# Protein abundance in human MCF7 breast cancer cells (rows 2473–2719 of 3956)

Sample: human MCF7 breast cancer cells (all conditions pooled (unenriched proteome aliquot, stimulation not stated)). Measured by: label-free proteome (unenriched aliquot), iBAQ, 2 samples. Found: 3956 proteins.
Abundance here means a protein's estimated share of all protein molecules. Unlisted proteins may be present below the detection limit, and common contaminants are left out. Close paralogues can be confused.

| rank | gene name | protein name | amount (ppm) | detected in |
| --- | --- | --- | --- | --- |
| 2473 | MRPS26 | Small ribosomal subunit protein mS26 | 16 | 1/2 |
| 2474 | SMNDC1 | Survival of motor neuron-related-splicing factor 30 | 16 | 2/2 |
| 2475 | APIP | Methylthioribulose-1-phosphate dehydratase | 16 | 2/2 |
| 2476 | JMJD6 | Bifunctional arginine demethylase and lysyl-hydroxylase JMJD6 | 16 | 2/2 |
| 2477 | RNF20 | E3 ubiquitin-protein ligase BRE1A | 16 | 2/2 |
| 2478 | IFT27 | Intraflagellar transport protein 27 homolog | 16 | 2/2 |
| 2479 | YIF1A | Protein YIF1A | 16 | 1/2 |
| 2480 | PTPMT1 | Phosphatidylglycerophosphatase and protein-tyrosine phosphatase 1 | 16 | 2/2 |
| 2481 | BPNT2 | Golgi-resident adenosine 3',5'-bisphosphate 3'-phosphatase | 16 | 2/2 |
| 2482 | PRPS1/PRPS1L1 | Ribose-phosphate pyrophosphokinase 1 | 16 | 2/2 |
| 2483 | FDXR | NADPH:adrenodoxin oxidoreductase, mitochondrial | 16 | 2/2 |
| 2484 | PPP4R3A | Serine/threonine-protein phosphatase 4 regulatory subunit 3A | 16 | 2/2 |
| 2485 | SLC25A40 | Mitochondrial glutathione transporter SLC25A40 | 16 | 2/2 |
| 2486 | REXO2 | Oligoribonuclease, mitochondrial | 16 | 2/2 |
| 2487 | GGCX | Vitamin K-dependent gamma-carboxylase | 16 | 1/2 |
| 2488 | KRAS | GTPase KRas | 16 | 2/2 |
| 2489 | BST2 | Bone marrow stromal antigen 2 | 16 | 2/2 |
| 2490 | RBM38/RBM24 | RNA-binding protein 38 | 16 | 2/2 |
| 2491 | PRSS8 | Prostasin | 16 | 2/2 |
| 2492 | DCTD | Deoxycytidylate deaminase | 16 | 2/2 |
| 2493 | ANXA7 | Annexin A7 | 16 | 2/2 |
| 2494 | GALNT3 | Polypeptide N-acetylgalactosaminyltransferase 3 | 16 | 2/2 |
| 2495 | SERPINA3 | Alpha-1-antichymotrypsin | 16 | 2/2 |
| 2496 | TCEAL3/TCEAL6/TCEAL5 | Transcription elongation factor A protein-like 3 | 16 | 2/2 |
| 2497 | INPPL1 | Phosphatidylinositol 3,4,5-trisphosphate 5-phosphatase 2 | 16 | 2/2 |
| 2498 | PDPR | Pyruvate dehydrogenase phosphatase regulatory subunit, mitochondrial | 16 | 2/2 |
| 2499 | SUPV3L1 | ATP-dependent RNA helicase SUPV3L1, mitochondrial | 16 | 2/2 |
| 2500 | TCF25 | Ribosome quality control complex subunit TCF25 | 16 | 2/2 |
| 2501 | WASH3P/WASH2P/WASH6P/… | Putative WAS protein family homolog 3 | 16 | 2/2 |
| 2502 | GLS | Glutaminase kidney isoform, mitochondrial | 16 | 2/2 |
| 2503 | GTF2F2 | General transcription factor IIF subunit 2 | 16 | 2/2 |
| 2504 | DNMT1 | DNA (cytosine-5)-methyltransferase 1 | 16 | 2/2 |
| 2505 | BCS1L | Mitochondrial chaperone BCS1 | 16 | 2/2 |
| 2506 | CUL5 | Cullin-5 | 16 | 2/2 |
| 2507 | HS1BP3 | HCLS1-binding protein 3 | 16 | 2/2 |
| 2508 | COASY | Bifunctional coenzyme A synthase | 16 | 2/2 |
| 2509 | ILKAP | Integrin-linked kinase-associated serine/threonine phosphatase 2C | 16 | 2/2 |
| 2510 | NEK7 | Serine/threonine-protein kinase Nek7 | 16 | 2/2 |
| 2511 | MGLL | Monoglyceride lipase | 16 | 2/2 |
| 2512 | RANBP9 | Ran-binding protein 9 | 16 | 2/2 |
| 2513 | SRPK2 | SRSF protein kinase 2 | 16 | 2/2 |
| 2514 | SORT1 | Sortilin | 16 | 2/2 |
| 2515 | CASP8 | Caspase-8 | 16 | 2/2 |
| 2516 | MCMBP | Mini-chromosome maintenance complex-binding protein | 16 | 2/2 |
| 2517 | GOLGA2 | Golgin subfamily A member 2 | 16 | 2/2 |
| 2518 | USP9X | Ubiquitin carboxyl-terminal hydrolase 9X | 16 | 2/2 |
| 2519 | ITGA3 | Integrin alpha-3 | 16 | 2/2 |
| 2520 | STAG2 | Cohesin subunit SA-2 | 16 | 2/2 |
| 2521 | GPN1 | GPN-loop GTPase 1 | 15 | 2/2 |
| 2522 | PTPN23 | Tyrosine-protein phosphatase non-receptor type 23 | 15 | 2/2 |
| 2523 | ENPP1 | Ectonucleotide pyrophosphatase/phosphodiesterase family member 1 | 15 | 2/2 |
| 2524 | RAB9A | Ras-related protein Rab-9A | 15 | 2/2 |
| 2525 | NR2F2/NR2F1 | COUP transcription factor 2 | 15 | 2/2 |
| 2526 | RAB22A | Ras-related protein Rab-22A | 15 | 2/2 |
| 2527 | GID8 | Glucose-induced degradation protein 8 homolog | 15 | 2/2 |
| 2528 | ENAH | Protein enabled homolog | 15 | 2/2 |
| 2529 | CDS2 | Phosphatidate cytidylyltransferase 2 | 15 | 2/2 |
| 2530 | ERO1B | ERO1-like protein beta | 15 | 2/2 |
| 2531 | SCPEP1 | Retinoid-inducible serine carboxypeptidase | 15 | 2/2 |
| 2532 | TRMT5 | tRNA (guanine(37)-N(1))-methyltransferase | 15 | 2/2 |
| 2533 | RTCA | RNA 3'-terminal phosphate cyclase | 15 | 2/2 |
| 2534 | ARRDC1 | Arrestin domain-containing protein 1 | 15 | 2/2 |
| 2535 | ELP3 | Elongator complex protein 3 | 15 | 2/2 |
| 2536 | HCCS | Holocytochrome c-type synthase | 15 | 2/2 |
| 2537 | RGS10 | Regulator of G-protein signaling 10 | 15 | 1/2 |
| 2538 | NUBP2 | Cytosolic Fe-S cluster assembly factor NUBP2 | 15 | 2/2 |
| 2539 | NDUFB6 | NADH dehydrogenase [ubiquinone] 1 beta subcomplex subunit 6 | 15 | 2/2 |
| 2540 | MAP7D3 | MAP7 domain-containing protein 3 | 15 | 2/2 |
| 2541 | RIC8A | Chaperone Ric-8A | 15 | 2/2 |
| 2542 | SIL1 | Nucleotide exchange factor SIL1 | 15 | 2/2 |
| 2543 | BNIP1 | Vesicle transport protein SEC20 | 15 | 2/2 |
| 2544 | NELFE | Negative elongation factor E | 15 | 2/2 |
| 2545 | RAB3GAP2 | Rab3 GTPase-activating protein non-catalytic subunit | 15 | 2/2 |
| 2546 | UBL7 | Ubiquitin-like protein 7 | 15 | 2/2 |
| 2547 | COG7 | Conserved oligomeric Golgi complex subunit 7 | 15 | 2/2 |
| 2548 | TPP2 | Tripeptidyl-peptidase 2 | 15 | 2/2 |
| 2549 | BRCC3 | Lys-63-specific deubiquitinase BRCC36 | 15 | 2/2 |
| 2550 | ATP6V1D | V-type proton ATPase subunit D | 15 | 2/2 |
| 2551 | ATP6V0A1 | V-type proton ATPase 116 kDa subunit a 1 | 15 | 2/2 |
| 2552 | ALG2 | Alpha-1,3/1,6-mannosyltransferase ALG2 | 15 | 2/2 |
| 2553 | GINS4 | DNA replication complex GINS protein SLD5 | 15 | 2/2 |
| 2554 | BCL2L13 | Bcl-2-like protein 13 | 15 | 2/2 |
| 2555 | PSMD10 | 26S proteasome non-ATPase regulatory subunit 10 | 15 | 2/2 |
| 2556 | AGO2/AGO3/AGO1 | Protein argonaute-2 | 15 | 2/2 |
| 2557 | PPP1R13B | Apoptosis-stimulating of p53 protein 1 | 15 | 2/2 |
| 2558 | CD46 | Membrane cofactor protein | 15 | 2/2 |
| 2559 | SPTLC2 | Serine palmitoyltransferase 2 | 15 | 2/2 |
| 2560 | MRPS5 | Small ribosomal subunit protein uS5m | 15 | 2/2 |
| 2561 | TUBGCP2 | Gamma-tubulin complex component 2 | 15 | 2/2 |
| 2562 | HDDC3 | Guanosine-3',5'-bis(diphosphate) 3'-pyrophosphohydrolase MESH1 | 15 | 1/2 |
| 2563 | MAN2B1 | Lysosomal alpha-mannosidase | 15 | 2/2 |
| 2564 | VPS33A | Vacuolar protein sorting-associated protein 33A | 15 | 2/2 |
| 2565 | MAP2K3 | Dual specificity mitogen-activated protein kinase kinase 3 | 15 | 2/2 |
| 2566 | COLGALT1 | Procollagen galactosyltransferase 1 | 15 | 2/2 |
| 2567 | DHODH | Dihydroorotate dehydrogenase (quinone), mitochondrial | 15 | 2/2 |
| 2568 | SETD3 | Actin-histidine N-methyltransferase | 15 | 2/2 |
| 2569 | CYB561 | Transmembrane ascorbate-dependent reductase CYB561 | 15 | 1/2 |
| 2570 | SDF2 | Stromal cell-derived factor 2 | 15 | 2/2 |
| 2571 | IK | Protein Red | 15 | 2/2 |
| 2572 | LRRC40 | Leucine-rich repeat-containing protein 40 | 15 | 2/2 |
| 2573 | HLA-B | HLA class I histocompatibility antigen, B alpha chain | 15 | 2/2 |
| 2574 | DNAJA4 | DnaJ homolog subfamily A member 4 | 15 | 2/2 |
| 2575 | HGH1 | Protein HGH1 homolog | 15 | 2/2 |
| 2576 | MTX1 | Metaxin-1 | 15 | 2/2 |
| 2577 | NUP43 | Nucleoporin Nup43 | 15 | 2/2 |
| 2578 | ERGIC3 | Endoplasmic reticulum-Golgi intermediate compartment protein 3 | 15 | 2/2 |
| 2579 | INTS11 | Integrator complex subunit 11 | 15 | 2/2 |
| 2580 | SHPK | Sedoheptulokinase | 15 | 2/2 |
| 2581 | WASHC4 | WASH complex subunit 4 | 14 | 2/2 |
| 2582 | RFC5 | Replication factor C subunit 5 | 14 | 2/2 |
| 2583 | DHRS1 | Dehydrogenase/reductase SDR family member 1 | 14 | 2/2 |
| 2584 | PRC1 | Protein regulator of cytokinesis 1 | 14 | 2/2 |
| 2585 | RAB4A | Ras-related protein Rab-4A | 14 | 2/2 |
| 2586 | ZC3HAV1 | Zinc finger CCCH-type antiviral protein 1 | 14 | 2/2 |
| 2587 | WFS1 | Wolframin | 14 | 2/2 |
| 2588 | ITPK1 | Inositol-tetrakisphosphate 1-kinase | 14 | 2/2 |
| 2589 | POLR3GL | DNA-directed RNA polymerase III subunit RPC7-like | 14 | 2/2 |
| 2590 | CGN | Cingulin | 14 | 2/2 |
| 2591 | ANO10 | Anoctamin-10 | 14 | 2/2 |
| 2592 | ACADS | Short-chain specific acyl-CoA dehydrogenase, mitochondrial | 14 | 2/2 |
| 2593 | GAK | Cyclin-G-associated kinase | 14 | 2/2 |
| 2594 | STRN3 | Striatin-3 | 14 | 2/2 |
| 2595 | NHERF2 | Na(+)/H(+) exchange regulatory cofactor NHE-RF2 | 14 | 2/2 |
| 2596 | EIF2B3 | Translation initiation factor eIF2B subunit gamma | 14 | 2/2 |
| 2597 | HMGCS1 | Hydroxymethylglutaryl-CoA synthase, cytoplasmic | 14 | 2/2 |
| 2598 | BAIAP2 | BAR/IMD domain-containing adapter protein 2 | 14 | 2/2 |
| 2599 | COG8 | Conserved oligomeric Golgi complex subunit 8 | 14 | 2/2 |
| 2600 | CAMK2G | Calcium/calmodulin-dependent protein kinase type II subunit gamma | 14 | 2/2 |
| 2601 | BLOC1S2 | Biogenesis of lysosome-related organelles complex 1 subunit 2 | 14 | 1/2 |
| 2602 | CNP | 2',3'-cyclic-nucleotide 3'-phosphodiesterase | 14 | 2/2 |
| 2603 | CCNO | Cyclin-O | 14 | 1/2 |
| 2604 | WASL | Actin nucleation-promoting factor WASL | 14 | 2/2 |
| 2605 | PPP1R13L | RelA-associated inhibitor | 14 | 2/2 |
| 2606 | COG3 | Conserved oligomeric Golgi complex subunit 3 | 14 | 2/2 |
| 2607 | RBM47 | RNA-binding protein 47 | 14 | 2/2 |
| 2608 | MAN1B1 | Endoplasmic reticulum mannosyl-oligosaccharide 1,2-alpha-mannosidase | 14 | 1/2 |
| 2609 | UBXN7 | UBX domain-containing protein 7 | 14 | 2/2 |
| 2610 | SMARCA4 | SWI/SNF-related matrix-associated actin-dependent regulator of chromatin subfamily A member 4 | 14 | 2/2 |
| 2611 | ELF1 | ETS-related transcription factor Elf-1 | 14 | 2/2 |
| 2612 | ISCU | Iron-sulfur cluster assembly enzyme ISCU | 14 | 2/2 |
| 2613 | DHX38 | Pre-mRNA-splicing factor ATP-dependent RNA helicase PRP16 | 14 | 2/2 |
| 2614 | RAB24 | Ras-related protein Rab-24 | 14 | 2/2 |
| 2615 | SNW1 | SNW domain-containing protein 1 | 13 | 2/2 |
| 2616 | DMAC2L | ATP synthase subunit s, mitochondrial | 13 | 2/2 |
| 2617 | CHCHD4 | Mitochondrial intermembrane space import and assembly protein 40 | 13 | 2/2 |
| 2618 | EPB41 | Protein 4.1 | 13 | 2/2 |
| 2619 | UBAC1 | Ubiquitin-associated domain-containing protein 1 | 13 | 2/2 |
| 2620 | MLF2 | Myeloid leukemia factor 2 | 13 | 2/2 |
| 2621 | MRPS11 | Small ribosomal subunit protein uS11m | 13 | 1/2 |
| 2622 | RABGAP1 | Rab GTPase-activating protein 1 | 13 | 2/2 |
| 2623 | NUP153 | Nuclear pore complex protein Nup153 | 13 | 2/2 |
| 2624 | HMCES | Abasic site processing protein HMCES | 13 | 1/2 |
| 2625 | QTRT1 | Queuine tRNA-ribosyltransferase catalytic subunit 1 | 13 | 2/2 |
| 2626 | DLGAP5 | Disks large-associated protein 5 | 13 | 2/2 |
| 2627 | RAB12 | Ras-related protein Rab-12 | 13 | 2/2 |
| 2628 | SNTB2 | Beta-2-syntrophin | 13 | 2/2 |
| 2629 | TRAPPC4 | Trafficking protein particle complex subunit 4 | 13 | 2/2 |
| 2630 | DTNBP1 | Dysbindin | 13 | 2/2 |
| 2631 | CSTF3 | Cleavage stimulation factor subunit 3 | 13 | 2/2 |
| 2632 | EXOSC10 | Exosome complex component 10 | 13 | 2/2 |
| 2633 | PDS5B | Sister chromatid cohesion protein PDS5 homolog B | 13 | 2/2 |
| 2634 | MRPL20 | Large ribosomal subunit protein bL20m | 13 | 2/2 |
| 2635 | GTF2E1 | General transcription factor IIE subunit 1 | 13 | 2/2 |
| 2636 | LEO1 | RNA polymerase-associated protein LEO1 | 13 | 2/2 |
| 2637 | UBE2O | (E3-independent) E2 ubiquitin-conjugating enzyme | 13 | 2/2 |
| 2638 | ASPH | Aspartyl/asparaginyl beta-hydroxylase | 13 | 2/2 |
| 2639 | WDR26 | WD repeat-containing protein 26 | 13 | 2/2 |
| 2640 | HECTD3 | E3 ubiquitin-protein ligase HECTD3 | 13 | 2/2 |
| 2641 | ZNF217 | Zinc finger protein 217 | 13 | 2/2 |
| 2642 | GBF1 | Golgi-specific brefeldin A-resistance guanine nucleotide exchange factor 1 | 13 | 2/2 |
| 2643 | TVP23B/TVP23C | Golgi apparatus membrane protein TVP23 homolog B | 13 | 2/2 |
| 2644 | ARHGAP17 | Rho GTPase-activating protein 17 | 13 | 2/2 |
| 2645 | FBXO4 | F-box only protein 4 | 13 | 2/2 |
| 2646 | STX4 | Syntaxin-4 | 13 | 2/2 |
| 2647 | SMARCE1 | SWI/SNF-related matrix-associated actin-dependent regulator of chromatin subfamily E member 1 | 13 | 1/2 |
| 2648 | MYO1D | Unconventional myosin-Id | 13 | 2/2 |
| 2649 | KCTD12 | BTB/POZ domain-containing protein KCTD12 | 13 | 2/2 |
| 2650 | COMMD7 | COMM domain-containing protein 7 | 13 | 1/2 |
| 2651 | MED20 | Mediator of RNA polymerase II transcription subunit 20 | 13 | 2/2 |
| 2652 | ARMC1 | Armadillo repeat-containing protein 1 | 13 | 1/2 |
| 2653 | AKT2 | RAC-beta serine/threonine-protein kinase | 13 | 2/2 |
| 2654 | HSPE1-MOB4 | 10 kDa heat shock protein, mitochondrial | 13 | 2/2 |
| 2655 | DNAJC10 | DnaJ homolog subfamily C member 10 | 13 | 2/2 |
| 2656 | REEP4 | Receptor expression-enhancing protein 4 | 13 | 2/2 |
| 2657 | FOXK1 | Forkhead box protein K1 | 13 | 2/2 |
| 2658 | ATG7 | Ubiquitin-like modifier-activating enzyme ATG7 | 13 | 2/2 |
| 2659 | ATP2B4 | Plasma membrane calcium-transporting ATPase 4 | 13 | 2/2 |
| 2660 | ZFAND1 | AN1-type zinc finger protein 1 | 13 | 1/2 |
| 2661 | HERC4 | Probable E3 ubiquitin-protein ligase HERC4 | 13 | 2/2 |
| 2662 | EIF2B4 | Translation initiation factor eIF2B subunit delta | 13 | 2/2 |
| 2663 | TUBA4A | Tubulin alpha-4A chain | 13 | 1/2 |
| 2664 | MED4 | Mediator of RNA polymerase II transcription subunit 4 | 13 | 2/2 |
| 2665 | D2HGDH | D-2-hydroxyglutarate dehydrogenase, mitochondrial | 12 | 2/2 |
| 2666 | MRPS6 | Small ribosomal subunit protein bS6m | 12 | 2/2 |
| 2667 | AKR1C3 | Aldo-keto reductase family 1 member C3 | 12 | 2/2 |
| 2668 | RAB35 | Ras-related protein Rab-35 | 12 | 1/2 |
| 2669 | PDHX | Pyruvate dehydrogenase protein X component, mitochondrial | 12 | 2/2 |
| 2670 | CORO7 | Coronin-7 | 12 | 2/2 |
| 2671 | MAPKAPK2 | MAP kinase-activated protein kinase 2 | 12 | 2/2 |
| 2672 | NIPSNAP2 | Protein NipSnap homolog 2 | 12 | 2/2 |
| 2673 | UBR4 | E3 ubiquitin-protein ligase UBR4 | 12 | 2/2 |
| 2674 | RABL3 | Rab-like protein 3 | 12 | 1/2 |
| 2675 | PAF1 | RNA polymerase II-associated factor 1 homolog | 12 | 2/2 |
| 2676 | RPAP3 | RNA polymerase II-associated protein 3 | 12 | 2/2 |
| 2677 | FAR1 | Fatty acyl-CoA reductase 1 | 12 | 2/2 |
| 2678 | TBC1D10B | TBC1 domain family member 10B | 12 | 2/2 |
| 2679 | ARHGAP35 | Rho GTPase-activating protein 35 | 12 | 2/2 |
| 2680 | RAB3GAP1 | Rab3 GTPase-activating protein catalytic subunit | 12 | 2/2 |
| 2681 | HIP1R | Huntingtin-interacting protein 1-related protein | 12 | 2/2 |
| 2682 | SLC27A4 | Long-chain fatty acid transport protein 4 | 12 | 2/2 |
| 2683 | TACC3 | Transforming acidic coiled-coil-containing protein 3 | 12 | 2/2 |
| 2684 | DIP2B | Disco-interacting protein 2 homolog B | 12 | 2/2 |
| 2685 | MAD2L1 | Mitotic spindle assembly checkpoint protein MAD2A | 12 | 2/2 |
| 2686 | PPM1B | Protein phosphatase 1B | 12 | 2/2 |
| 2687 | ANAPC7 | Anaphase-promoting complex subunit 7 | 12 | 2/2 |
| 2688 | TBCD | Tubulin-specific chaperone D | 12 | 2/2 |
| 2689 | MIPEP | Mitochondrial intermediate peptidase | 12 | 2/2 |
| 2690 | MRPS30 | Large ribosomal subunit protein mL65 | 12 | 2/2 |
| 2691 | ATAD1 | Outer mitochondrial transmembrane helix translocase | 12 | 2/2 |
| 2692 | TES | Testin | 12 | 2/2 |
| 2693 | SEC24B | Protein transport protein Sec24B | 12 | 2/2 |
| 2694 | ASCC1 | Activating signal cointegrator 1 complex subunit 1 | 12 | 2/2 |
| 2695 | SMAP2 | Stromal membrane-associated protein 2 | 12 | 2/2 |
| 2696 | HARS2 | Histidine--tRNA ligase, mitochondrial | 12 | 2/2 |
| 2697 | DNAJC11 | DnaJ homolog subfamily C member 11 | 12 | 2/2 |
| 2698 | LGALSL | Galectin-related protein | 12 | 2/2 |
| 2699 | GHITM | Growth hormone-inducible transmembrane protein | 12 | 2/2 |
| 2700 | RNASEH2C | Ribonuclease H2 subunit C | 12 | 2/2 |
| 2701 | ALG6 | Dolichyl pyrophosphate Man9GlcNAc2 alpha-1,3-glucosyltransferase | 12 | 2/2 |
| 2702 | MYD88 | Myeloid differentiation primary response protein MyD88 | 12 | 2/2 |
| 2703 | ISCA2 | Iron-sulfur cluster assembly 2 homolog, mitochondrial | 12 | 2/2 |
| 2704 | PRKAG1 | 5'-AMP-activated protein kinase subunit gamma-1 | 12 | 1/2 |
| 2705 | RPIA | Ribose-5-phosphate isomerase | 12 | 2/2 |
| 2706 | RAMAC | RNA guanine-N7 methyltransferase activating subunit | 12 | 1/2 |
| 2707 | FN3KRP | Ketosamine-3-kinase | 12 | 1/2 |
| 2708 | UBE3C | Ubiquitin-protein ligase E3C | 12 | 2/2 |
| 2709 | PTGR3 | Prostaglandin reductase 3 | 12 | 2/2 |
| 2710 | TSEN34 | tRNA-splicing endonuclease subunit Sen34 | 12 | 1/2 |
| 2711 | CARMIL2 | Capping protein, Arp2/3 and myosin-I linker protein 2 | 12 | 2/2 |
| 2712 | MRRF | Ribosome-recycling factor, mitochondrial | 12 | 2/2 |
| 2713 | ACACA | Acetyl-CoA carboxylase 1 | 12 | 2/2 |
| 2714 | TFB2M | Dimethyladenosine transferase 2, mitochondrial | 12 | 2/2 |
| 2715 | ITGB4 | Integrin beta-4 | 12 | 2/2 |
| 2716 | BET1 | BET1 homolog | 12 | 2/2 |
| 2717 | ADAM10 | Disintegrin and metalloproteinase domain-containing protein 10 | 12 | 2/2 |
| 2718 | LRBA | Lipopolysaccharide-responsive and beige-like anchor protein | 12 | 2/2 |
| 2719 | ADNP | Activity-dependent neuroprotector homeobox protein | 11 | 2/2 |